**Neurospora crassa NCU01821 – Alanine-glyoxylate aminotransferase**

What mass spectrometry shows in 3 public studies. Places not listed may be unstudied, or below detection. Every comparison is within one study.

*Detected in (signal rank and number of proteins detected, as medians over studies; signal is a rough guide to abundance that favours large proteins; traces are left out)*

cultured cells	rank 310 of 3200 (2 studies, 250 to 380)
mycelium	rank 440 of 3600 (1 study)
conidia	rank 590 of 3600 (1 study)